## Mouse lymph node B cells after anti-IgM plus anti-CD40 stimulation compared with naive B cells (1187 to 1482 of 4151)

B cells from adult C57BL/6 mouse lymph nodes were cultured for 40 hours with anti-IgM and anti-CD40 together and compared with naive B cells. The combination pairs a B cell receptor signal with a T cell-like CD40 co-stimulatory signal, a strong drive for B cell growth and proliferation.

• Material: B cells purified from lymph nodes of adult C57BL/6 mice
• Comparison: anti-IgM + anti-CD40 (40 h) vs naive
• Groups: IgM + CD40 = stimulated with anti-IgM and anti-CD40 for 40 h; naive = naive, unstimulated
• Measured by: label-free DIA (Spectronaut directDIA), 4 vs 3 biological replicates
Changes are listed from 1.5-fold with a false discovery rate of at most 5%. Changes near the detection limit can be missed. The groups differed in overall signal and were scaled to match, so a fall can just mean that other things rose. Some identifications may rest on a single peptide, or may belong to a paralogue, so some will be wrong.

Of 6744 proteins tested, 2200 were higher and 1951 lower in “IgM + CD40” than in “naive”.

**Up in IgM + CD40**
Ttn [A2ASS6]: 4.1×, 4/4 agree; Lap3 [Q9CPY7]: 4.1×, 4/4 agree; Gstcd [Q5RL51]: 4.1×, 4/4 agree; Cox15 [Q8BJ03]: 4.1×, 4/4 agree; Hsd17b7 [O88736]: 4.1×, 4/4 agree; Gigyf2 [Q6Y7W8]: 4.1×, 4/4 agree; Nop2 [Q922K7]: 4.1×, 4/4 agree; Srpk1 [O70551]: 4.1×, 4/4 agree.
Kdm8 [Q9CXT6]: 4.1×, 4/4 agree; Tmem256 [Q5F285]: 4.1×, 4/4 agree; Aggf1 [Q7TN31]: 4.1×, 4/4 agree; Ivns1abp [Q920Q8]: 4.1×, 4/4 agree; Ccnh [Q61458]: 4.1×, 4/4 agree; Nip7 [Q9CXK8]: 4.1×, 4/4 agree; Pex13 [Q9D0K1]: 4.1×, 4/4 agree; Cars1 [Q9ER72]: 4×, 4/4 agree.
Retreg1 [Q8VE91]: 4×, 4/4 agree; Polr1a [O35134]: 4×, 4/4 agree; Psmb5 [O55234]: 4×, 4/4 agree; Pfdn5 [Q9WU28]: 4×, 4/4 agree; Timm13 [P62075]: 4×, 4/4 agree; Ucp2 [P70406]: 4×, 4/4 agree; Kpna3 [O35344]: 4×, 4/4 agree; Ipo11 [Q8K2V6]: 4×, 4/4 agree.
Ugdh [O70475]: 4×, 4/4 agree; Tmed3 [Q78IS1]: 4×, 3/3 agree; Hax1 [O35387]: 3.9×, 4/4 agree; Rpl36a [P83882]: 3.9×, 4/4 agree; Fastkd5 [Q7TMV3]: 3.9×, 4/4 agree; Katna1 [Q9WV86]: 3.9×, 4/4 agree; Bicd2 [Q921C5]: 3.9×, 4/4 agree; Hdlbp [Q8VDJ3]: 3.9×, 4/4 agree.
Rwdd4 [Q9CPR1]: 3.9×, 4/4 agree; Ece1 [Q4PZA2]: 3.9×, 4/4 agree; Fubp3 [A2AJ72]: 3.9×, 4/4 agree; Polrmt [Q8BKF1]: 3.9×, 4/4 agree; Atpaf2 [Q91YY4]: 3.9×, 4/4 agree; Larp4b [Q6A0A2]: 3.9×, 4/4 agree; Cmss1 [Q9CZT6]: 3.9×, 4/4 agree; Ccdc167 [Q9D162]: 3.9×, 4/4 agree.
Timm21 [Q8CCM6]: 3.9×, 4/4 agree; Psmg2 [Q9EST4]: 3.9×, 4/4 agree; Atg2b [Q80XK6]: 3.9×, 4/4 agree; Lrrc40 [Q9CRC8]: 3.9×, 4/4 agree; Cd36 [Q08857]: 3.9×, 4/4 agree; Gspt2 [Q149F3]: 3.9×, 4/4 agree; Mterf4 [Q8BVN4]: 3.9×, 4/4 agree; Ankrd49 [Q8VE42]: 3.9×, 4/4 agree.
Arfip2 [Q8K221]: 3.9×, 4/4 agree; Umps [P13439]: 3.9×, 4/4 agree; Faap100 [A2ACJ2]: 3.9×, 4/4 agree; Nol11 [Q8BJW5]: 3.9×, 4/4 agree; Fam98a [Q3TJZ6]: 3.9×, 4/4 agree; Ipo5 [Q8BKC5]: 3.9×, 4/4 agree; Mtmr14 [Q8VEL2]: 3.8×, 4/4 agree; Pus10 [Q9D3U0]: 3.8×, 4/4 agree.
Ubn2 [Q80WC1]: 3.8×, 4/4 agree; Mrpl32 [Q9DCI9]: 3.8×, 4/4 agree; Rplp2 [P99027]: 3.8×, 4/4 agree; Trim27 [Q62158]: 3.8×, 4/4 agree; Slc38a1 [Q8K2P7]: 3.8×, 4/4 agree; Bms1 [Q6PGF5]: 3.8×, 4/4 agree; Psme3 [P61290]: 3.8×, 4/4 agree; Gbp2 [Q9Z0E6]: 3.8×, 4/4 agree.
Yaf2 [Q99LW6]: 3.8×, 4/4 agree; Gbp5 [Q8CFB4]: 3.8×, 4/4 agree; Nifk [Q91VE6]: 3.8×, 4/4 agree; Hlcs [Q920N2]: 3.8×, 4/4 agree; Traf6 [P70196]: 3.8×, 4/4 agree; Pdcd11 [Q6NS46]: 3.8×, 4/4 agree; Tyw1 [Q8BJM7]: 3.8×, 4/4 agree; Parp9 [Q8CAS9]: 3.8×, 4/4 agree.
Nt5dc3 [Q3UHB1]: 3.8×, 4/4 agree; Med11 [Q9D8C6]: 3.8×, 4/4 agree; Naa25 [Q8BWZ3]: 3.8×, 4/4 agree; Polr1e [Q8K202]: 3.8×, 4/4 agree; Gid4 [Q9CPY6]: 3.8×, 4/4 agree; Serbp1 [Q9CY58]: 3.8×, 4/4 agree; Grwd1 [Q810D6]: 3.8×, 4/4 agree; Setd6 [Q9CWY3]: 3.7×, 4/4 agree.
Nfkbid [Q2TB02]: 3.7×, 4/4 agree; Pa2g4 [P50580]: 3.7×, 4/4 agree; Nmt1 [O70310]: 3.7×, 4/4 agree; Gpbp1l1 [Q6NZP2]: 3.7×, 4/4 agree; Mbnl3 [Q8R003]: 3.7×, 4/4 agree; Prmt6 [Q6NZB1]: 3.7×, 4/4 agree; Lin7c [O88952]: 3.7×, 4/4 agree; Atp1b3 [P97370]: 3.7×, 4/4 agree.
Nsdhl [Q9R1J0]: 3.7×, 4/4 agree; Txn2 [P97493]: 3.7×, 4/4 agree; Metap1 [Q8BP48]: 3.7×, 4/4 agree; Xrcc6 [P23475]: 3.7×, 4/4 agree; Iars1 [Q8BU30]: 3.7×, 4/4 agree; Tnfrsf13b [Q9ET35]: 3.7×, 4/4 agree; Cers5 [Q9D6K9]: 3.7×, 4/4 agree; Ppid [Q9CR16]: 3.7×, 4/4 agree.
Fastkd2 [Q922E6]: 3.7×, 4/4 agree; Gfpt1 [P47856]: 3.7×, 4/4 agree; Polr1d [P97304]: 3.7×, 4/4 agree; Hspa9 [P38647]: 3.7×, 4/4 agree; Nob1 [Q8BW10]: 3.7×, 4/4 agree; Rpl15 [Q9CZM2]: 3.7×, 4/4 agree; Lnpk [Q7TQ95]: 3.7×, 4/4 agree; Mutyh [Q99P21]: 3.6×, 4/4 agree.
Mettl13 [Q91YR5]: 3.6×, 4/4 agree; Rwdd1 [Q9CQK7]: 3.6×, 4/4 agree; Ly6e [Q64253]: 3.6×, 4/4 agree; Rps6 [P62754]: 3.6×, 4/4 agree; Ncoa7 [Q6DFV7]: 3.6×, 4/4 agree; G3bp1 [P97855]: 3.6×, 4/4 agree; Smn1 [P97801]: 3.6×, 4/4 agree; Tubb5 [P99024]: 3.6×, 4/4 agree.
Abcc4 [E9Q236]: 3.6×, 4/4 agree; Pkm [P52480]: 3.6×, 4/4 agree; Stat5a [P42230]: 3.6×, 4/4 agree; Polr3b [P59470]: 3.6×, 4/4 agree; Rps14 [P62264]: 3.6×, 4/4 agree; Aars2 [Q14CH7]: 3.6×, 4/4 agree; Drosha [Q5HZJ0]: 3.6×, 4/4 agree; Rps9 [Q6ZWN5]: 3.6×, 4/4 agree.
Eef1g [Q9D8N0]: 3.6×, 4/4 agree; Mrps10 [Q80ZK0]: 3.6×, 4/4 agree; Plaat3 [Q8R3U1]: 3.6×, 4/4 agree; Ambra1 [A2AH22]: 3.6×, 4/4 agree; Rad18 [Q9QXK2]: 3.6×, 4/4 agree; Bola3 [Q8CEI1]: 3.6×, 4/4 agree; Usp22 [Q5DU02]: 3.6×, 4/4 agree; Tpmt [O55060]: 3.6×, 4/4 agree.
Amfr [Q9R049]: 3.6×, 4/4 agree; Slfn8 [B1ARD8]: 3.6×, 4/4 agree; Slc1a5 [P51912]: 3.6×, 4/4 agree; Uqcc1 [Q9CWU6]: 3.6×, 4/4 agree; Elovl5 [Q8BHI7]: 3.6×, 3/3 agree; Slc33a1 [Q99J27]: 3.6×, 4/4 agree; Ipo7 [Q9EPL8]: 3.6×, 4/4 agree; Prkca [P20444]: 3.6×, 4/4 agree.
Rps2 [P25444]: 3.6×, 4/4 agree; Slc2a1 [P17809]: 3.6×, 4/4 agree; Tubb2a [Q7TMM9]: 3.6×, 4/4 agree; Mrps12 [O35680]: 3.6×, 4/4 agree; Mrps15 [Q9DC71]: 3.6×, 4/4 agree; Orc5 [Q9WUV0]: 3.5×, 4/4 agree; Stub1 [Q9WUD1]: 3.5×, 4/4 agree; Eif4g1 [Q6NZJ6]: 3.5×, 4/4 agree.
Colgalt1 [Q8K297]: 3.5×, 4/4 agree; Aacs [Q9D2R0]: 3.5×, 4/4 agree; Ddx27 [Q921N6]: 3.5×, 4/4 agree; Ppan [Q91YU8]: 3.5×, 4/4 agree.

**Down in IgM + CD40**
Macroh2a1 [Q9QZQ8]: 4.3×, 4/4 agree; Cbr3 [Q8K354]: 4.3×, 4/4 agree; Cxcr5 [Q04683]: 4.3×, 4/4 agree; Lmnb2 [P21619]: 4.3×, 4/4 agree; Entpd5 [Q9WUZ9]: 4.3×, 4/4 agree; Myo18a [Q9JMH9]: 4.3×, 4/4 agree; Irf2 [P23906]: 4.3×, 4/4 agree; Phc3 [Q8CHP6]: 4.3×, 4/4 agree; Hivep2 [Q3UHF7]: 4.3×, 2/2 agree; Sharpin [Q91WA6]: 4.3×, 4/4 agree; Cbx1 [P83917]: 4.2×, 4/4 agree; Scly [Q9JLI6]: 4.2×, 4/4 agree; Nipsnap2 [O55126]: 4.2×, 4/4 agree; Git2 [Q9JLQ2]: 4.2×, 4/4 agree; Ptk2 [P34152]: 4.2×, 4/4 agree; Rmnd1 [Q8CI78]: 4.2×, 2/2 agree; Sp100 [O35892]: 4.2×, 4/4 agree; Zc3h12a [Q5D1E7]: 4.2×, 3/3 agree; Ankrd44 [B2RXR6]: 4.2×, 4/4 agree; Rin3 [P59729]: 4.2×, 4/4 agree; Csad [Q9DBE0]: 4.2×, 4/4 agree; Dcxr [Q91X52]: 4.2×, 4/4 agree; Nudt16 [Q6P3D0]: 4.2×, 4/4 agree; Gramd4 [Q8CB44]: 4.2×, 4/4 agree.
Sun2 [Q8BJS4]: 4.1×, 4/4 agree; Acyp1 [P56376]: 4.1×, 4/4 agree; Hba [P01942]: 4.1×, 4/4 agree; Cemip2 [Q5FWI3]: 4.1×, 2/2 agree; Abi3 [Q8BYZ1]: 4.1×, 4/4 agree; Ighv1-84 [P06327]: 4.1×, 3/3 agree; Tmx4 [Q8C0L0]: 4.1×, 4/4 agree; Setdb2 [Q8C267]: 4.1×, 4/4 agree; Hectd3 [Q3U487]: 4.1×, 4/4 agree; Itih2 [Q61703]: 4.1×, 4/4 agree; Rnf169 [E9Q7F2]: 4.1×, 4/4 agree; Pnkp [Q9JLV6]: 4.1×, 4/4 agree; Bicra [F8VPZ9]: 4.1×, 4/4 agree; Sh2d3c [Q9QZS8]: 4×, 4/4 agree; Anxa6 [P14824]: 4×, 4/4 agree; Serping1 [P97290]: 4×, 2/2 agree; Tomm40l [Q9CZR3]: 4×, 4/4 agree; Trim34a [Q99PP6]: 4×, 4/4 agree; Crtc3 [Q91X84]: 4×, 4/4 agree; Lasp1 [Q61792]: 4×, 4/4 agree; Rubcn [Q80U62]: 4×, 4/4 agree; Kctd12 [Q6WVG3]: 4×, 4/4 agree; Kmo [Q91WN4]: 4×, 4/4 agree; Tgfbrap1 [Q3UR70]: 4×, 4/4 agree.
Foxo1 [Q9R1E0]: 4×, 4/4 agree; Arhgdib [Q61599]: 4×, 4/4 agree; Dusp15 [Q8R4V2]: 4×, 4/4 agree; Rassf5 [Q5EBH1]: 3.9×, 4/4 agree; Kdm2a [P59997]: 3.9×, 4/4 agree; Hs1bp3 [Q3TC93]: 3.9×, 4/4 agree; Bltp2 [Q5SYL3]: 3.9×, 2/2 agree; Casp6 [O08738]: 3.9×, 4/4 agree; Pgm2l1 [Q8CAA7]: 3.9×, 4/4 agree; Fam32a [Q9CR80]: 3.9×, 4/4 agree; Prkd2 [Q8BZ03]: 3.9×, 4/4 agree; Shfl [Q8CAK3]: 3.9×, 4/4 agree; Nucks1 [Q80XU3]: 3.9×, 4/4 agree; Sirt7 [Q8BKJ9]: 3.9×, 4/4 agree; Parp1 [P11103]: 3.9×, 4/4 agree; Tubgcp6 [G5E8P0]: 3.9×, 4/4 agree; Alb [P07724]: 3.9×, 4/4 agree; Plpp6 [Q9D4F2]: 3.8×, 2/2 agree; Ccdc90b [Q8C3X2]: 3.8×, 4/4 agree; H3-5 [P02301]: 3.8×, 4/4 agree; Lmnb1 [P14733]: 3.8×, 4/4 agree; Tmem201 [A2A8U2]: 3.8×, 4/4 agree; Rchy1 [Q9CR50]: 3.8×, 4/4 agree; Ubl3 [Q9Z2M6]: 3.8×, 4/4 agree.
Selenoh [Q3UQA7]: 3.8×, 4/4 agree; Nudt18 [Q3U2V3]: 3.8×, 3/3 agree; Fam104a [A2A6P4]: 3.8×, 4/4 agree; Ckap4 [Q8BMK4]: 3.8×, 4/4 agree; Irak4 [Q8R4K2]: 3.8×, 4/4 agree; Mpv17 [P19258]: 3.8×, 4/4 agree; Pdcd7 [Q9WTY1]: 3.8×, 4/4 agree; Pbxip1 [Q3TVI8]: 3.8×, 4/4 agree; Gripap1 [Q8VD04]: 3.7×, 4/4 agree; Alg10b [Q3UGP8]: 3.7×, 4/4 agree; Pxk [Q8BX57]: 3.7×, 4/4 agree; Map2k6 [P70236]: 3.7×, 4/4 agree; Apoa1 [Q00623]: 3.7×, 4/4 agree; Prkx [Q922R0]: 3.7×, 2/2 agree; Selenot [P62342]: 3.7×, 4/4 agree; Rbbp9 [O88851]: 3.7×, 4/4 agree; Nfyb [P63139]: 3.7×, 3/3 agree; Npc1 [O35604]: 3.7×, 4/4 agree; Taldo1 [Q93092]: 3.7×, 4/4 agree; Capg [P24452]: 3.7×, 4/4 agree; Mtnd5 [P03921]: 3.7×, 4/4 agree; Sfxn2 [Q925N2]: 3.7×, 4/4 agree; Dop1b [Q3UHQ6]: 3.7×, 4/4 agree; Abraxas1 [Q8BPZ8]: 3.7×, 4/4 agree.
Mdh1 [P14152]: 3.7×, 4/4 agree; Rab4b [Q91ZR1]: 3.7×, 4/4 agree; Derpc [P0CG14]: 3.7×, 4/4 agree; Ig kappa chain V-IV region S107B (P01680): 3.7×, 3/3 agree; Kif21b [Q9QXL1]: 3.6×, 4/4 agree; Kcnab2 [P62482]: 3.6×, 4/4 agree; Thap1 [Q8CHW1]: 3.6×, 2/2 agree; Nprl3 [Q8VIJ8]: 3.6×, 3/3 agree; Dpagt1 [P42867]: 3.6×, 3/3 agree; Filip1l [Q6P6L0]: 3.6×, 4/4 agree; Elk3 [P41971]: 3.6×, 4/4 agree; Rdh14 [Q9ERI6]: 3.6×, 4/4 agree; Fgd2 [Q8BY35]: 3.6×, 4/4 agree; Ccm2 [Q8K2Y9]: 3.6×, 4/4 agree; Prdx5 [P99029]: 3.6×, 4/4 agree; Plekha1 [Q8BUL6]: 3.6×, 4/4 agree; Osbpl7 [A2A716]: 3.6×, 4/4 agree; Znf319 [Q9ERR8]: 3.6×, 3/3 agree; Abhd17b [Q7M759]: 3.6×, 4/4 agree; Stk10 [O55098]: 3.6×, 4/4 agree; Wdr91 [Q7TMQ7]: 3.6×, 4/4 agree; A2m [Q6GQT1]: 3.6×, 4/4 agree; Gga1 [Q8R0H9]: 3.6×, 4/4 agree; Lpxn [Q99N69]: 3.6×, 4/4 agree.
Ssh2 [Q5SW75]: 3.6×, 4/4 agree; Flna [Q8BTM8]: 3.6×, 4/4 agree; Arhgap9 [Q8QZW8]: 3.6×, 4/4 agree; Cryl1 [Q99KP3]: 3.6×, 4/4 agree; Bin2 [D3Z6Q9]: 3.6×, 4/4 agree; Pdcd4 [Q61823]: 3.6×, 4/4 agree; Gimap6 [Q8K349]: 3.6×, 4/4 agree; Capns1 [O88456]: 3.6×, 4/4 agree; Pbx2 [O35984]: 3.5×, 4/4 agree; Serpinc1 [P32261]: 3.5×, 4/4 agree; Hmgb1 [P63158]: 3.5×, 4/4 agree; Acp6 [Q8BP40]: 3.5×, 4/4 agree; Fahd2a [Q3TC72]: 3.5×, 4/4 agree; Gba2 [Q69ZF3]: 3.5×, 4/4 agree; Srd5a3 [Q9WUP4]: 3.5×, 4/4 agree; Tmem175 [Q9CXY1]: 3.5×, 4/4 agree; Sipa1 [P46062]: 3.5×, 4/4 agree; Mroh1 [E0CZ22]: 3.5×, 4/4 agree; UPF0598 protein C8orf82 homolog (Q8VE95): 3.5×, 4/4 agree; Fah [P35505]: 3.5×, 4/4 agree; Rgs19 [Q9CX84]: 3.5×, 4/4 agree; Aff1 [O88573]: 3.5×, 2/2 agree; Sh3bp2 [Q06649]: 3.5×, 4/4 agree; Ccdc71 [Q8VEG0]: 3.5×, 4/4 agree.
Lmna [P48678]: 3.5×, 4/4 agree; H2-DMb1 [P35737]: 3.5×, 4/4 agree; Wdr37 [Q8CBE3]: 3.5×, 4/4 agree; Tmem43 [Q9DBS1]: 3.5×, 4/4 agree.